# Oryza sativa OsI_13324 – Uncharacterized protein

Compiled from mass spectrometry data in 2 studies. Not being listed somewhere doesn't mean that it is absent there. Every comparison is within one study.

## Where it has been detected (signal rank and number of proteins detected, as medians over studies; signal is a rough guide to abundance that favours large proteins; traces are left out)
- leaf: #7200 of 10000 (1 study)

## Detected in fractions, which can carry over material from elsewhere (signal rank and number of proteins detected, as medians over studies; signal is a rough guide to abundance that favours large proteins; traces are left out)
- leaf, plasma membrane: #90 of 2000 (1 study)
- etiolated seedling, plasma membrane: #120 of 1500 (1 study)
- leaf sheath, plasma membrane: #220 of 1900 (1 study)